Cat – Catalase, Cricetulus griseus [G3GYY6]

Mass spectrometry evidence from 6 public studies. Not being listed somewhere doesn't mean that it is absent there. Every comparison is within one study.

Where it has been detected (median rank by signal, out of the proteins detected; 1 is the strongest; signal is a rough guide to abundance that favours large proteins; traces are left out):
• CHO cells	rank 51 of 1100 (1 study)
• CHO-K1 cells	rank 100 of 3000 (5 studies, 53 to 290)
• CHO-K1GS cells	rank 190 of 4700 (1 study)

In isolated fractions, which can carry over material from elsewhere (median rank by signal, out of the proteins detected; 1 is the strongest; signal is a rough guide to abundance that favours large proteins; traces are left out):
• CHO-K1 cells, microvesicles	rank 59 of 300 (1 study)

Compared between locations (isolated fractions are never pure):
• small extracellular vesicles vs microvesicles, logarithmic phase [Cricetulus griseus CHO-K1 cells]: 4.1× lower (n=2)